PS 16:0_20:4

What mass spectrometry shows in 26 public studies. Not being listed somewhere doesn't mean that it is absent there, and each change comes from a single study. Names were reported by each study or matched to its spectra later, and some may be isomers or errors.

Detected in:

* liver (Mus musculus) — 5 studies
* iPSC-derived microglia (Homo sapiens) — 2 studies
* Hep3B cells (Homo sapiens) — 2 studies
* brain (Mus musculus) — 2 studies
* basal ganglia (Mus musculus) — 2 studies
* cerebellum (Mus musculus) — 2 studies
* cerebral cortex (Mus musculus) — 2 studies
* hippocampus (Mus musculus) — 2 studies
* hypothalamus (Mus musculus) — 2 studies
* midbrain (Mus musculus) — 2 studies
* olfactory bulb (Mus musculus) — 2 studies
* thalamus (Mus musculus) — 2 studies
* Abram cells (Canis lupus familiaris) — 1 study
* Bliley cells (Canis lupus familiaris) — 1 study
* CML10C2 cells (Canis lupus familiaris) — 1 study
* CML6M cells (Canis lupus familiaris) — 1 study
* CMT12 cells (Canis lupus familiaris) — 1 study
* CMT27 cells (Canis lupus familiaris) — 1 study
* CTAC cells (Canis lupus familiaris) — 1 study
* D17 cells (Canis lupus familiaris) — 1 study
* DH82 cells (Canis lupus familiaris) — 1 study
* Den-HSA cells (Canis lupus familiaris) — 1 study
* Gracie cells (Canis lupus familiaris) — 1 study
* HMPOS cells (Canis lupus familiaris) — 1 study
* Jones cells (Canis lupus familiaris) — 1 study
* Kinsey cells (Canis lupus familiaris) — 1 study
* Nike cells (Canis lupus familiaris) — 1 study
* OS24 cells (Canis lupus familiaris) — 1 study
* OSA8 cells (Canis lupus familiaris) — 1 study
* PARKS cells (Canis lupus familiaris) — 1 study
* SB cells (Canis lupus familiaris) — 1 study
* STSA-1 cells (Canis lupus familiaris) — 1 study
* Tyler1 cells (Canis lupus familiaris) — 1 study
* Tyler2 cells (Canis lupus familiaris) — 1 study
* hippocampus (Homo sapiens) — 1 study
* U2OS cells (Homo sapiens) — 1 study
* MIA PaCa-2 cells (Homo sapiens) — 1 study
* blood (Homo sapiens) — 1 study
* HAP1 cells (Homo sapiens) — 1 study
* HEK293 cells (Homo sapiens) — 1 study
* liver (Macaca fascicularis) — 1 study
* blood serum (Macaca fascicularis) — 1 study
* hepatic portal vein serum (Macaca fascicularis) — 1 study
* brain (Mesocricetus auratus) — 1 study
* adrenal gland (Mus musculus) — 1 study
* eye (Mus musculus) — 1 study
* kidney (Mus musculus) — 1 study
* testis (Mus musculus) — 1 study
* medulla (Mus musculus) — 1 study
* pons (Mus musculus) — 1 study
* ear skin (Mus musculus) — 1 study
* lung airways (Mus musculus) — 1 study
* lung (Mus musculus) — 1 study
* lung (Mus musculus with Mycobacterium tuberculosis) — 1 study
* liver tumor (Mus musculus) — 1 study
* microglia (Mus musculus) — 1 study
* bone marrow-derived macrophages (Mus musculus) — 1 study
* cortex (Mus musculus) — 1 study
* kidney (Rattus norvegicus) — 1 study
* liver (Rattus norvegicus) — 1 study

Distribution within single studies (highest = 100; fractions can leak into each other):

* Mus musculus: olfactory bulb 100, hippocampus 47, medulla 32, pons 31, down to cerebral cortex 22

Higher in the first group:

* ear skin of mice at 8 weeks of age; Spade vs wild type at 8 weeks: 1.7x (n=4)
* ear skin of mice at 10 weeks of age; Spade vs wild type at 10 weeks: 1.8x (n=3)
* human iPSC-derived microglia-like cells (iMG); GBA1 knockout vs wild type: 1.8x (n=3)
* FACS-sorted microglia from brains of mice; APP knock-in vs no APP knock-in, wild-type Gpr34, 8 months old: 1.8x (n=10)

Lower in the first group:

* adrenal gland of 8-10 week old male C57BL/6J mice; Fads2 knockout vs wild type: 4.2x (n=3)
* bone marrow-derived macrophages from mice; LPS plus IFNγ vs untreated: 3.5x (n=4)
* brain of 8-10 week old male C57BL/6J mice; Fads2 knockout vs wild type: 2.3x (n=3)
* eye of 8-10 week old male C57BL/6J mice; Fads2 knockout vs wild type: 2x (n=3)
* human Hep3B cells expressing PNPLA3(I148M); oleic acid (24 h) vs basal medium, in PNPLA3(I148M) cells: 3.3x (n=12)
* kidney of 8-10 week old male C57BL/6J mice; Fads2 knockout vs wild type: 2.2x (n=3)
* liver of 8-10 week old male C57BL/6J mice; Fads2 knockout vs wild type: 4.1x (n=3)
* liver of adult male mice; chronic 10% CCl4 vs olive oil control: 3.6x (n=6)
* liver of adult male mice; acute 1% CCl4 vs olive oil control: 1.9x (n=6)
* liver of adult male mice; acute 5% CCl4 vs olive oil control: 3.4x (n=6)
* testis of 8-10 week old male C57BL/6J mice; Fads2 knockout vs wild type: 2.4x (n=3)

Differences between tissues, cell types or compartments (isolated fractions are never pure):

* Mus musculus; cerebellum vs cerebral cortex, both 16 weeks old: 1.9x lower (n=16)
* brain regions of 92-week-old wild-type C57BL/6N mice; hippocampus vs cerebral cortex: 2.2x higher (n=16)
* brain regions of 92-week-old wild-type C57BL/6N mice; olfactory bulb vs cerebral cortex: 4x higher (n=15)